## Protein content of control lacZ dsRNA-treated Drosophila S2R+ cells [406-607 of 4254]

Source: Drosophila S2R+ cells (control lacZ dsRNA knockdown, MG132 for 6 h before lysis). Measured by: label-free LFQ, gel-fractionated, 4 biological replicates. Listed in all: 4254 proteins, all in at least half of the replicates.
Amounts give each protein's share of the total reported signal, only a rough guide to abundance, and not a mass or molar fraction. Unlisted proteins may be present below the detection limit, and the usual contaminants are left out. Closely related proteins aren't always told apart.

| rank | gene | description | amount (%) |
| --- | --- | --- | --- |
| 406 | Rpn12 | 26S proteasome regulatory complex subunit p30 | 0.055 |
| 407 | CD98hc | CD98 heavy chain, isoform A | 0.055 |
| 408 | Dak1 | UMP-CMP kinase | 0.055 |
| 409 | rin | AT27578p | 0.054 |
| 410 | REG | LD45860p | 0.054 |
| 411 | smid | Smallminded, isoform A | 0.054 |
| 412 | RnrS | Ribonucleoside-diphosphate reductase subunit M2 | 0.054 |
| 413 | RpL12 | Large ribosomal subunit protein uL11 | 0.054 |
| 414 | RpS15Aa/RpS15Ab | Small ribosomal subunit protein uS8A | 0.054 |
| 415 | Dmel\CG5854 | LD23561p | 0.053 |
| 416 | Ubqn | Ubiquilin-like protein | 0.053 |
| 417 | skap | Succinyl-CoA ligase subunit beta | 0.053 |
| 418 | Hex-A | Phosphotransferase | 0.053 |
| 419 | cathD | Cathepsin D | 0.053 |
| 420 | Rtnl1 | Reticulon-like protein | 0.053 |
| 421 | rad50 | DNA repair protein RAD50 | 0.053 |
| 422 | vig2 | SD06613p | 0.053 |
| 423 | HmgD | High mobility group protein D | 0.053 |
| 424 | Spt5 | Transcription elongation factor SPT5 | 0.053 |
| 425 | Usp5 | Ubiquitin carboxyl-terminal hydrolase | 0.052 |
| 426 | DCTN1-p150 | Dynactin subunit 1 | 0.052 |
| 427 | Hsdl2 | Hydroxysteroid dehydrogenase-like protein 2 | 0.052 |
| 428 | Prosalpha7 | Proteasome subunit alpha type-3 | 0.052 |
| 429 | brm | ATP-dependent helicase brm | 0.052 |
| 430 | Nup133 | Nuclear pore complex protein Nup133 | 0.052 |
| 431 | RpS17 | Small ribosomal subunit protein eS17 | 0.052 |
| 432 | FeCh | Ferrochelatase, mitochondrial | 0.052 |
| 433 | Top2 | DNA topoisomerase 2 | 0.051 |
| 434 | Nup160 | Nuclear pore complex protein Nup160 homolog | 0.051 |
| 435 | p47 | GH01724p | 0.051 |
| 436 | RpS5a | Small ribosomal subunit protein uS7A | 0.051 |
| 437 | Dmel\CG11267 | 10 kDa heat shock protein, mitochondrial | 0.051 |
| 438 | Fmr1 | Fragile X messenger ribonucleoprotein 1 homolog | 0.051 |
| 439 | alt | Aluminum tubes, isoform A | 0.051 |
| 440 | Glyp | Glycogen phosphorylase | 0.051 |
| 441 | RpS30 | Ribosomal protein S30, isoform A | 0.051 |
| 442 | Rrp5 | rRNA biogenesis protein RRP5 | 0.05 |
| 443 | Uba2 | SUMO-activating enzyme subunit | 0.05 |
| 444 | Ar5 | LD24679p | 0.05 |
| 445 | AspRS-m | Aspartyl-tRNA synthetase, mitochondrial, isoform A | 0.05 |
| 446 | EMC1 | ER membrane protein complex 1, isoform C | 0.05 |
| 447 | Trap1 | Heat shock protein 75 kDa, mitochondrial | 0.05 |
| 448 | PpD3 | protein-serine/threonine phosphatase | 0.05 |
| 449 | Ahcy | Adenosylhomocysteinase | 0.05 |
| 450 | CG15099 | Protein DOP1 homolog | 0.05 |
| 451 | CalpA | Calpain-A | 0.049 |
| 452 | Gmap | Golgi microtubule-associated protein, isoform A | 0.049 |
| 453 | Fpps | Farnesyl pyrophosphate synthase | 0.049 |
| 454 | Hacl | 2-hydroxyacyl-CoA lyase | 0.049 |
| 455 | Mms19 | MMS19 nucleotide excision repair protein | 0.049 |
| 456 | AP-1gamma | Adaptor protein complex 1, gamma subunit, isoform A | 0.049 |
| 457 | Prp19 | Pre-mRNA-processing factor 19 | 0.049 |
| 458 | CG5554 | CG5554, isoform A | 0.049 |
| 459 | Dip-B | Dipeptidase B, isoform A | 0.049 |
| 460 | Sucb | Succinyl-CoA ligase subunit beta | 0.049 |
| 461 | Scsalpha1 | Succinate--CoA ligase [ADP/GDP-forming] subunit alpha, mitochondrial | 0.048 |
| 462 | RanGAP | Ran GTPase-activating protein | 0.048 |
| 463 | Idh3a | Probable isocitrate dehydrogenase [NAD] subunit alpha, mitochondrial | 0.048 |
| 464 | RpLP2 | Large ribosomal subunit protein P2 | 0.048 |
| 465 | CG12499 | Nucleolar pre-ribosomal-associated protein 1 | 0.048 |
| 466 | Nipped-A | Transcription-associated protein 1 | 0.048 |
| 467 | Dis3 | Dis3, isoform A | 0.047 |
| 468 | CG9485 | CG9485, isoform A | 0.047 |
| 469 | ALiX | ALG-2 interacting protein X | 0.047 |
| 470 | sxc | O-glycosyltransferase | 0.047 |
| 471 | RPA1 | Replication protein A 70 kDa DNA-binding subunit | 0.047 |
| 472 | Capr | Caprin homolog | 0.046 |
| 473 | pont | RuvB-like helicase 1 | 0.046 |
| 474 | Naprt | Nicotinate phosphoribosyltransferase | 0.046 |
| 475 | UQCR-C1 | Mitochondrial-processing peptidase subunit beta | 0.046 |
| 476 | CG42668 | Oxysterol-binding protein | 0.046 |
| 477 | CG9934 | CG9934, isoform A | 0.046 |
| 478 | CG2862 | CG2862, isoform B | 0.046 |
| 479 | kra | Protein krasavietz | 0.046 |
| 480 | eIF3i | Eukaryotic translation initiation factor 3 subunit I | 0.046 |
| 481 | Ndf | Cytokine-like nuclear factor N-PAC | 0.045 |
| 482 | mask | Ankyrin repeat and KH domain-containing protein mask | 0.045 |
| 483 | beta-Spec | Spectrin beta chain | 0.045 |
| 484 | Glo1 | Glyoxalase 1 | 0.045 |
| 485 | row | RE01954p | 0.045 |
| 486 | me31B | ATP-dependent RNA helicase me31b | 0.045 |
| 487 | Sym | Symplekin | 0.045 |
| 488 | Txl | AT08565p | 0.045 |
| 489 | Caf1-55 | Chromatin assembly factor 1 p55 subunit | 0.045 |
| 490 | CG10602 | Leukotriene A(4) hydrolase | 0.045 |
| 491 | trsn | Translin | 0.045 |
| 492 | Spt6 | Transcription elongation factor SPT6 | 0.044 |
| 493 | Nup98-96 | Nuclear pore complex protein Nup98-Nup96 | 0.044 |
| 494 | CG10289 | Fiery mountain, isoform B | 0.044 |
| 495 | CG9911 | CG9911, isoform C | 0.044 |
| 496 | Vps4 | vesicle-fusing ATPase | 0.044 |
| 497 | cass | Apoptosis inhibitor 5 homolog | 0.044 |
| 498 | Rbcn-3B | Rabconnectin-3B, isoform A | 0.044 |
| 499 | Drp1 | Dynamin related protein 1, isoform A | 0.044 |
| 500 | UQCR-C2 | AT02348p | 0.044 |
| 501 | Prosalpha2 | Proteasome subunit alpha type-2 | 0.044 |
| 502 | Golgin245 | Golgin-245 ortholog | 0.044 |
| 503 | Men-b | Malic enzyme | 0.043 |
| 504 | dpa | DNA replication licensing factor MCM4 | 0.043 |
| 505 | Hrb98DE | Heterogeneous nuclear ribonucleoprotein A1 | 0.043 |
| 506 | Pmm2 | Phosphomannomutase | 0.043 |
| 507 | rok | Rho kinase, isoform D | 0.043 |
| 508 | Dmel\CG6028 | GH23390p | 0.043 |
| 509 | Vta1 | Vacuolar protein sorting-associated protein VTA1 homolog | 0.043 |
| 510 | RpS15 | 40S ribosomal protein S15 | 0.043 |
| 511 | msn | Misshapen, isoform A | 0.043 |
| 512 | Ube4A | Ubiquitin conjugation factor E4 A | 0.043 |
| 513 | Jupiter | Microtubule-associated protein Jupiter | 0.043 |
| 514 | 128up | Guanylate binding protein 128up | 0.043 |
| 515 | sti | Protein kinase C | 0.043 |
| 516 | Clbn | Ribosome quality control complex subunit NEMF homolog | 0.043 |
| 517 | Apt1 | palmitoyl-protein hydrolase | 0.043 |
| 518 | CG8184 | CG8184, isoform G | 0.043 |
| 519 | CG1902 | CG1902, isoform A | 0.043 |
| 520 | AGBE | 1,4-Alpha-Glucan branching enzyme | 0.043 |
| 521 | Nasp | Nuclear autoantigenic sperm protein homolog | 0.043 |
| 522 | mon2 | Protein MON2 homolog | 0.042 |
| 523 | SMC2 | Structural maintenance of chromosomes protein | 0.042 |
| 524 | Nup188 | Nucleoporin Nup188 | 0.042 |
| 525 | Aats-asn | Asparaginyl-tRNA synthetase, isoform A | 0.042 |
| 526 | Nfs1 | Cysteine desulfurase, mitochondrial | 0.042 |
| 527 | GstE12 | Glutathione S transferase E12, isoform A | 0.042 |
| 528 | Jwa | Jwa ortholog | 0.042 |
| 529 | CG3107 | Presequence protease, mitochondrial | 0.042 |
| 530 | eIF3k | Eukaryotic translation initiation factor 3 subunit K | 0.042 |
| 531 | CG17896 | Probable methylmalonate-semialdehyde/malonate-semialdehyde dehydrogenase [acylating], mitochondrial | 0.042 |
| 532 | Prx3 | Thioredoxin-dependent peroxide reductase, mitochondrial | 0.042 |
| 533 | Sin3A | Sin3A, isoform H | 0.041 |
| 534 | ste24a | CAAX prenyl protease | 0.041 |
| 535 | pnut | Protein peanut | 0.041 |
| 536 | eIF1 | Eukaryotic translation initiation factor eIF1 | 0.041 |
| 537 | Ctf4 | Chromosome transmission fidelity 4 | 0.041 |
| 538 | CG31673 | Glyoxylate reductase/hydroxypyruvate reductase | 0.041 |
| 539 | CG11980 | Uncharacterized protein, isoform A | 0.041 |
| 540 | HisRS | histidine--tRNA ligase | 0.041 |
| 541 | Tecr | very-long-chain enoyl-CoA reductase | 0.041 |
| 542 | eIF3l | Eukaryotic translation initiation factor 3 subunit L | 0.041 |
| 543 | CG2807 | CG2807, isoform A | 0.041 |
| 544 | Vha26 | V-type proton ATPase subunit E | 0.04 |
| 545 | Plap | Phospholipase A2 activator protein, isoform A | 0.04 |
| 546 | Ge-1 | Enhancer of mRNA-decapping protein 4 homolog | 0.04 |
| 547 | Pdhb | Pyruvate dehydrogenase E1 component subunit beta, mitochondrial | 0.04 |
| 548 | Synj | phosphoinositide 5-phosphatase | 0.04 |
| 549 | Dhx15 | ATP-dependent RNA helicase DHX15 homolog | 0.04 |
| 550 | sgl | UDP-glucose 6-dehydrogenase | 0.04 |
| 551 | eIF3d1 | Eukaryotic translation initiation factor 3 subunit D-1 | 0.04 |
| 552 | Fdh | Alcohol dehydrogenase class-3 | 0.04 |
| 553 | Fs(2)Ket | Importin subunit beta | 0.04 |
| 554 | Mppa | Mitochondrial-processing peptidase subunit alpha | 0.04 |
| 555 | Rpn10 | 26S proteasome non-ATPase regulatory subunit 4 | 0.04 |
| 556 | RpS20 | Small ribosomal subunit protein uS10 | 0.04 |
| 557 | Rpn11 | 26S proteasome non-ATPase regulatory subunit 14 | 0.04 |
| 558 | CG10527 | Farnesoic acid O-methyl transferase domain-containing protein | 0.039 |
| 559 | Cdc37 | Hsp90 co-chaperone Cdc37 | 0.039 |
| 560 | hoip | NHP2-like protein 1 homolog | 0.039 |
| 561 | Dmel\CG12065 | GH15213p | 0.039 |
| 562 | CG7627-RA | CG7627, isoform A | 0.039 |
| 563 | Mcm3 | DNA replication licensing factor Mcm3 | 0.039 |
| 564 | unc-45 | FI21225p1 | 0.038 |
| 565 | regucalcin | Regucalcin homologue | 0.038 |
| 566 | Arc42 | Short-chain specific acyl-CoA dehydrogenase, mitochondrial | 0.038 |
| 567 | rept | RuvB-like helicase 2 | 0.038 |
| 568 | Rpn5 | GH11341p | 0.038 |
| 569 | CG6230-RA | Cation-transporting ATPase | 0.038 |
| 570 | RhoGDI | Rho GDP-dissociation inhibitor 3 | 0.038 |
| 571 | l(2)gl | Lethal(2) giant larvae protein | 0.038 |
| 572 | eIF3j | Eukaryotic translation initiation factor 3 subunit J | 0.038 |
| 573 | CG42232 | Titin | 0.037 |
| 574 | Prosalpha5 | Proteasome subunit alpha type-5 | 0.037 |
| 575 | Orct2 | Organic cation transporter-like protein | 0.037 |
| 576 | Tango1 | Transport and Golgi organization protein 1 | 0.037 |
| 577 | CG1943 | CG1943, isoform A | 0.037 |
| 578 | lqfR | Liquid facets-Related, isoform D | 0.037 |
| 579 | anon-WO0172774.138 | GM09977p | 0.037 |
| 580 | Ltn1 | E3 ubiquitin-protein ligase listerin | 0.037 |
| 581 | tho2 | THO complex subunit 2 | 0.037 |
| 582 | Mdh1 | Malate dehydrogenase | 0.037 |
| 583 | Elf | Ef1alpha-like factor, isoform A | 0.037 |
| 584 | Mec2 | Mec2 | 0.037 |
| 585 | CG1440-RC | CG1440, isoform A | 0.037 |
| 586 | RpI1 | DNA-directed RNA polymerase I subunit RPA1 | 0.037 |
| 587 | Rnp4F | RNA-binding protein 4F | 0.037 |
| 588 | l(2)09851 | Lethal (2) 09851, isoform A | 0.036 |
| 589 | Dmel\CG9577 | Delta(3,5)-Delta(2,4)-dienoyl-CoA isomerase, mitochondrial | 0.036 |
| 590 | Papss | LD25351p | 0.036 |
| 591 | puf | Ubiquitin carboxyl-terminal hydrolase puf | 0.036 |
| 592 | garz | Gartenzwerg, isoform B | 0.036 |
| 593 | mahj | Protein mahjong | 0.036 |
| 594 | TBCB | Tubulin-binding cofactor B | 0.036 |
| 595 | SsRbeta | Translocon-associated protein subunit beta | 0.036 |
| 596 | didum | Dilute class unconventional myosin, isoform A | 0.036 |
| 597 | Dmel\CG1236 | Glyoxylate reductase/hydroxypyruvate reductase | 0.036 |
| 598 | RpL18 | Large ribosomal subunit protein eL18 | 0.036 |
| 599 | Prosbeta6 | Proteasome subunit beta type-1 | 0.036 |
| 600 | P5CDh1 | Delta-1-Pyrroline-5-carboxylate dehydrogenase 1, isoform A | 0.036 |
| 601 | Rae1 | Protein Rae1 | 0.036 |
| 602 | ArgRS | Probable arginine--tRNA ligase, cytoplasmic | 0.035 |
| 603 | Nmt | Glycylpeptide N-tetradecanoyltransferase | 0.035 |
| 604 | G6pd | Glucose-6-phosphate 1-dehydrogenase | 0.035 |
| 605 | Pep | Zinc finger protein on ecdysone puffs | 0.035 |
| 606 | Sod1 | Superoxide dismutase [Cu-Zn] | 0.035 |
| 607 | Alg2 | Alpha-1,3/1,6-mannosyltransferase ALG2 | 0.035 |